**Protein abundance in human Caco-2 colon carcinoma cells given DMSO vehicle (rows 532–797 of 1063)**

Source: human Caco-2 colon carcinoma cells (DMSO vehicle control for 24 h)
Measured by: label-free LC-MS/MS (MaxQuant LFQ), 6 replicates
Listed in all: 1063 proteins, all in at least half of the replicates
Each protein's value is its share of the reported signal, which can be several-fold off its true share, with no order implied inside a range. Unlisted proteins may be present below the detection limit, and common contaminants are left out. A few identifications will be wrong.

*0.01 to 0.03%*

| Gene | Description |
| --- | --- |
| AASDHPPT | L-aminoadipate-semialdehyde dehydrogenase-phosphopantetheinyl transferase |
| ACAT2 | Acetyl-CoA acetyltransferase, cytosolic |
| ACO2 | Aconitate hydratase, mitochondrial |
| ACTL6A | Actin-like protein 6A |
| ADRM1 | Proteasomal ubiquitin receptor ADRM1 |
| AGPS | Alkyldihydroxyacetonephosphate synthase, peroxisomal |
| AIFM1 | Apoptosis-inducing factor 1, mitochondrial |
| AIMP1 | Aminoacyl tRNA synthase complex-interacting multifunctional protein 1 |
| AIMP2 | Aminoacyl tRNA synthase complex-interacting multifunctional protein 2 |
| ALDH2 | Aldehyde dehydrogenase, mitochondrial |
| ANXA7 | Annexin A7 |
| AP2B1 | AP-2 complex subunit beta |
| ARCN1 | Coatomer subunit delta |
| ASNS | Asparagine synthetase [glutamine-hydrolyzing] |
| ATP1B3 | Sodium/potassium-transporting ATPase subunit beta-3 |
| ATP5F1C | ATP synthase F(1) complex subunit gamma, mitochondrial |
| ATP5MF | ATP synthase F(0) complex subunit f, mitochondrial |
| ATP6V1A | V-type proton ATPase catalytic subunit A |
| B7Z532 | 60 kDa heat shock protein, mitochondrial |
| BANF1 | Barrier-to-autointegration factor |
| BIN1 | Myc box-dependent-interacting protein 1 |
| CALU | Calumenin |
| CAPNS1/CAPNS2 | Calpain small subunit 1 |
| CBR1 | Carbonyl reductase [NADPH] 1 |
| CBX1 | Chromobox protein homolog 1 |
| CDC42 | Cell division control protein 42 homolog |
| CDH17 | Cadherin-17 |
| CHD4 | Chromodomain-helicase-DNA-binding protein 4 |
| CHMP3 | Charged multivesicular body protein 3 |
| CIRBP | Cold-inducible RNA-binding protein |
| CNBP | CCHC-type zinc finger nucleic acid binding protein |
| CNN2 | Calponin-2 |
| CNN3 | Calponin-3 |
| COPB2 | Coatomer subunit beta' |
| COPE | Coatomer subunit epsilon |
| CORO1B | Coronin-1B |
| COX4I1 | Cytochrome c oxidase subunit 4 isoform 1, mitochondrial |
| COX6B1 | Cytochrome c oxidase subunit 6B1 |
| CTNNBL1 | Beta-catenin-like protein 1 |
| CTPS1 | CTP synthase 1 |
| CTTN | Src substrate cortactin |
| CUL3 | Cullin-3 |
| DBN1 | Drebrin |
| DDB1 | DNA damage-binding protein 1 |
| DDT/DDTL | D-dopachrome decarboxylase |
| DDX6 | Probable ATP-dependent RNA helicase DDX6 |
| DIS3 | Exosome complex exonuclease RRP44 |
| DKFZp686A11192 | RNA-binding protein 39 |
| DNAJC13 | DnaJ homolog subfamily C member 13 |
| DNM1L | Dynamin-1-like protein |
| DPP3 | Dipeptidyl peptidase 3 |
| DRG1 | Developmentally-regulated GTP-binding protein 1 |
| DUT | Deoxyuridine 5'-triphosphate nucleotidohydrolase, mitochondrial |
| DYNLRB1/DYNLRB2 | Dynein light chain roadblock-type 1 |
| EEF1E1 | Eukaryotic translation elongation factor 1 epsilon-1 |
| EIF3C/EIF3CL | Eukaryotic translation initiation factor 3 subunit C |
| EIF3E | Eukaryotic translation initiation factor 3 subunit E |
| EIF3G | Eukaryotic translation initiation factor 3 subunit G |
| EIF3I | Eukaryotic translation initiation factor 3 subunit I |
| EIF3K | Eukaryotic translation initiation factor 3 subunit K |
| EIF4A2 | Eukaryotic initiation factor 4A-II |
| ERO1A | ERO1-like protein alpha |
| ERP29 | Endoplasmic reticulum resident protein 29 |
| ESD | S-formylglutathione hydrolase |
| ETFB | Electron transfer flavoprotein subunit beta |
| EWSR1 | RNA-binding protein EWS |
| FAM98B | Protein FAM98B |
| G3BP2 | Ras GTPase-activating protein-binding protein 2 |
| GFM1 | Elongation factor G, mitochondrial |
| GLRX3 | Glutaredoxin-3 |
| GNB2 | Guanine nucleotide-binding protein G(I)/G(S)/G(T) subunit beta-2 |
| GRPEL1 | GrpE protein homolog 1, mitochondrial |
| GSS | Glutathione synthetase |
| HADHB | Trifunctional enzyme subunit beta, mitochondrial |
| HCCS | Holocytochrome c-type synthase |
| HDAC2 | Histone deacetylase 2 |
| HM13 | Signal peptide peptidase |
| HMGCS1 | Hydroxymethylglutaryl-CoA synthase, cytoplasmic |
| IARS2 | Isoleucine--tRNA ligase, mitochondrial |
| IDH3A | Isocitrate dehydrogenase [NAD] subunit alpha, mitochondrial |
| ISYNA1 | Inositol-3-phosphate synthase 1 |
| ITGA2 | Integrin alpha-2 |
| ITGB1 | Integrin beta-1 |
| JPT2 | Jupiter microtubule associated homolog 2 |
| KHDRBS1 | KH domain-containing, RNA-binding, signal transduction-associated protein 1 |
| KPNA3 | Importin subunit alpha-4 |
| LARP1 | La-related protein 1 |
| LGALS3 | Galectin-3 |
| LMAN2 | Vesicular integral-membrane protein VIP36 |
| LONP1 | Lon protease homolog, mitochondrial |
| LSM2 | U6 snRNA-associated Sm-like protein LSm2 |
| LTA4H | Leukotriene A-4 hydrolase |
| LUC7L2 | Putative RNA-binding protein Luc7-like 2 |
| LUC7L3 | Luc7-like protein 3 |
| MARS1 | Methionine--tRNA ligase, cytoplasmic |
| MCM5 | DNA replication licensing factor MCM5 |
| MOGS | Mannosyl-oligosaccharide glucosidase |
| MTHFD2 | Bifunctional methylenetetrahydrofolate dehydrogenase/cyclohydrolase, mitochondrial |
| MYO1B | Unconventional myosin-Ib |
| NADK2 | NAD kinase 2, mitochondrial |
| NAMPT | Nicotinamide phosphoribosyltransferase |
| NAP1L4 | Nucleosome assembly protein 1-like 4 |
| NAPRT | Nicotinate phosphoribosyltransferase |
| NCBP1 | Nuclear cap-binding protein subunit 1 |
| NCEH1 | Neutral cholesterol ester hydrolase 1 |
| NDUFA4 | Cytochrome c oxidase subunit NDUFA4 |
| NDUFA9 | NADH dehydrogenase [ubiquinone] 1 alpha subcomplex subunit 9, mitochondrial |
| NDUFAB1 | Acyl carrier protein, mitochondrial |
| NHERF1 | Na(+)/H(+) exchange regulatory cofactor NHE-RF1 |
| NIBAN2 | Protein Niban 2 |
| NMT1/NMT2 | Glycylpeptide N-tetradecanoyltransferase 1 |
| NSUN2 | RNA cytosine C(5)-methyltransferase NSUN2 |
| PABPN1 | Polyadenylate-binding protein 2 |
| PAFAH1B1 | Platelet-activating factor acetylhydrolase IB subunit beta |
| PAFAH1B2 | Platelet-activating factor acetylhydrolase IB subunit alpha2 |
| PAK2 | Serine/threonine-protein kinase PAK 2 |
| PARK7 | Parkinson disease protein 7 |
| PDHB | Pyruvate dehydrogenase E1 component subunit beta, mitochondrial |
| PEPD | Xaa-Pro dipeptidase |
| PGP | Glycerol-3-phosphate phosphatase |
| PITPNB | Phosphatidylinositol transfer protein beta isoform |
| PMPCA | Mitochondrial-processing peptidase subunit alpha |
| PNP | Purine nucleoside phosphorylase |
| PNPO | Pyridoxine-5'-phosphate oxidase |
| POLDIP2 | Polymerase delta-interacting protein 2 |
| PPM1G | Protein phosphatase 1G |
| PPP1CC | Serine/threonine-protein phosphatase PP1-gamma catalytic subunit |
| PPP2R2A/PPP2R2D/PPP2R2B | Serine/threonine-protein phosphatase 2A 55 kDa regulatory subunit B alpha isoform |
| PRMT5 | Protein arginine N-methyltransferase 5 |
| PRPF19 | Pre-mRNA-processing factor 19 |
| PRPF8 | Pre-mRNA-processing-splicing factor 8 |
| PSAP | Prosaposin |
| PSMB2 | Proteasome subunit beta type-2 |
| PSMB4 | Proteasome subunit beta type-4 |
| PSMB6 | Proteasome subunit beta type-6 |
| PSMD12 | 26S proteasome non-ATPase regulatory subunit 12 |
| PSME3 | Proteasome activator complex subunit 3 |
| PSPC1 | Paraspeckle component 1 |
| PTPN1 | Tyrosine-protein phosphatase non-receptor type 1 |
| PYCR2 | Pyrroline-5-carboxylate reductase 2 |
| RAB10 | Ras-related protein Rab-10 |
| RAP1A/RAP1B/RAP1BL | Ras-related protein Rap-1A |
| RBMXL1/RBMX | RNA binding motif protein, X-linked-like-1 |
| RHOA | Transforming protein RhoA |
| RPIA | Ribose-5-phosphate isomerase |
| RPL28 | Large ribosomal subunit protein eL28 |
| SARS1 | Serine--tRNA ligase, cytoplasmic |
| SDHA | Succinate dehydrogenase [ubiquinone] flavoprotein subunit, mitochondrial |
| SEC11A | Signal peptidase complex catalytic subunit SEC11A |
| SEC22B | Vesicle-trafficking protein SEC22b |
| SEPTIN9 | Septin-9 |
| SF1 | Splicing factor 1 |
| SF3B6 | Splicing factor 3B subunit 6 |
| SFN | 14-3-3 protein sigma |
| SFXN1 | Sideroflexin-1 |
| SLC25A3 | Solute carrier family 25 member 3 |
| SLC39A14 | Metal cation symporter ZIP14 |
| SLIRP | SRA stem-loop-interacting RNA-binding protein, mitochondrial |
| SND1 | Staphylococcal nuclease domain-containing protein 1 |
| SNRPC | U1 small nuclear ribonucleoprotein C |
| SNRPE | Small nuclear ribonucleoprotein E |
| SPR | Sepiapterin reductase |
| SRPRB | Signal recognition particle receptor subunit beta |
| SRSF10/SRSF12 | Serine/arginine-rich splicing factor 10 |
| SSR1 | Translocon-associated protein subunit alpha |
| STARD10 | START domain-containing protein 10 |
| STMN1/STMN2 | Stathmin |
| STT3A | Dolichyl-diphosphooligosaccharide--protein glycosyltransferase subunit STT3A |
| SUB1 | Activated RNA polymerase II transcriptional coactivator p15 |
| SUGT1 | Protein SGT1 homolog |
| SUPT16H | FACT complex subunit SPT16 |
| TARDBP | TAR DNA-binding protein 43 |
| TFAM | Transcription factor A, mitochondrial |
| TK1 | Thymidine kinase, cytosolic |
| TMED10 | Transmembrane emp24 domain-containing protein 10 |
| TMED9 | Transmembrane emp24 domain-containing protein 9 |
| TOMM22 | Mitochondrial import receptor subunit TOM22 homolog |
| TOMM40 | Mitochondrial import receptor subunit TOM40 homolog |
| TPR | Nucleoprotein TPR |
| TRA2B | Transformer-2 protein homolog beta |
| TXNL1 | Thioredoxin-like protein 1 |
| U2AF1 | Splicing factor U2AF 35 kDa subunit |
| UBE2K | Ubiquitin-conjugating enzyme E2 K |
| UMPS | Uridine 5'-monophosphate synthase |
| UQCRC2 | Cytochrome b-c1 complex subunit 2, mitochondrial |
| USP14 | Ubiquitin carboxyl-terminal hydrolase 14 |
| VAPB | Vesicle-associated membrane protein-associated protein B/C |
| VAT1 | Synaptic vesicle membrane protein VAT-1 homolog |
| VBP1 | Prefoldin subunit 3 |
| XPO5 | Exportin-5 |
| YBX3 | Y-box-binding protein 3 |

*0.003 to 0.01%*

| Gene | Protein |
| --- | --- |
| ADSL | Adenylosuccinate lyase |
| AKR1B1 | Aldo-keto reductase family 1 member B1 |
| ALDH1B1 | Aldehyde dehydrogenase X, mitochondrial |
| API5 | Apoptosis inhibitor 5 |
| APOD | Apolipoprotein D |
| ASS1 | Argininosuccinate synthase |
| ATAD3A/ATAD3C/ATAD3B | ATPase family AAA domain-containing protein 3A |
| B4DDG3 | Cleavage stimulation factor subunit 1 |
| BZW2 | eIF5-mimic protein 1 |
| CCAR2 | Cell cycle and apoptosis regulator protein 2 |
| CD81 | CD81 antigen |
| CDH1 | Cadherin-1 |
| CKAP4 | Cytoskeleton-associated protein 4 |
| CLUH | Clustered mitochondria protein homolog |
| COX7A2 | Cytochrome c oxidase subunit 7A2, mitochondrial |
| CPNE3 | Copine-3 |
| CPOX | Oxygen-dependent coproporphyrinogen-III oxidase, mitochondrial |
| CRABP2 | Cellular retinoic acid-binding protein 2 |
| DAD1 | Dolichyl-diphosphooligosaccharide--protein glycosyltransferase subunit DAD1 |
| DEK | Protein DEK |
| DNAJA2 | DnaJ homolog subfamily A member 2 |
| EIF3H | Eukaryotic translation initiation factor 3 subunit H |
| GMFB | Glia maturation factor beta |
| HAT1 | Histone acetyltransferase type B catalytic subunit |
| HDHD5 | Haloacid dehalogenase-like hydrolase domain-containing 5 |
| HDLBP | Vigilin |
| HPDL | 4-hydroxyphenylpyruvate dioxygenase-like protein |
| HSPBP1 | Hsp70-binding protein 1 |
| IDI1 | Isopentenyl-diphosphate Delta-isomerase 1 |
| IPO4 | Importin-4 |
| IPO9 | Importin-9 |
| KPNA6/KPNA5/KPNA1 | Importin subunit alpha-7 |
| LAMB1 | Laminin subunit beta-1 |
| LAP3 | Cytosol aminopeptidase |
| MAPK1 | Mitogen-activated protein kinase 1 |
| MARCKS | Myristoylated alanine-rich C-kinase substrate |
| MCCC2 | Methylcrotonoyl-CoA carboxylase beta chain, mitochondrial |
| METAP1 | Methionine aminopeptidase 1 |
| MOB1A/MOB1B | MOB kinase activator 1A |
| MSH2 | DNA mismatch repair protein Msh2 |
| NANS | N-acetylneuraminate-9-phosphate synthase |
| NAXE | NAD(P)H-hydrate epimerase |
| NCAPG | Condensin complex subunit 3 |
| NSDHL | Sterol-4-alpha-carboxylate 3-dehydrogenase, decarboxylating |
| NUDT21 | Cleavage and polyadenylation specificity factor subunit 5 |
| NUP93 | Nuclear pore complex protein Nup93 |
| OTUB1 | Ubiquitin thioesterase OTUB1 |
| PDXK | Pyridoxal kinase |
| PFDN5 | Prefoldin subunit 5 |
| PNPT1 | Polyribonucleotide nucleotidyltransferase 1, mitochondrial |
| PSMB5 | Proteasome subunit beta type-5 |
| PSMD7 | 26S proteasome non-ATPase regulatory subunit 7 |
| RAB14 | Ras-related protein Rab-14 |
| RBBP7 | Histone-binding protein RBBP7 |
| RBM8A | RNA-binding protein 8A |
| RPRD1B | Regulation of nuclear pre-mRNA domain-containing protein 1B |
| SEC23A | Protein transport protein Sec23A |
| SH3KBP1 | SH3 domain-containing kinase-binding protein 1 |
| SNRPA | U1 small nuclear ribonucleoprotein A |
| SRM | Spermidine synthase |
| STAU1 | Double-stranded RNA-binding protein Staufen homolog 1 |
| TIMM44 | Mitochondrial import inner membrane translocase subunit TIM44 |
| TJP1 | Tight junction protein 1 |
| TOMM34 | Mitochondrial import receptor subunit TOM34 |
| TPM1 | Tropomyosin alpha-1 chain |
| TXNRD1 | Thioredoxin reductase 1, cytoplasmic |
| TYMS | Thymidylate synthase |
| UBE2C | Ubiquitin-conjugating enzyme E2 C |
| UBE2D2/UBE2D3 | Ubiquitin-conjugating enzyme E2 D2 |
| UBE2I | SUMO-conjugating enzyme UBC9 |
| UGGT1 | UDP-glucose:glycoprotein glucosyltransferase 1 |
| UPF1 | Regulator of nonsense transcripts 1 |
| VPS26A | Vacuolar protein sorting-associated protein 26A |
| XPO7/RANBP17 | Exportin-7 |
| ZC3H15 | Zinc finger CCCH domain-containing protein 15 |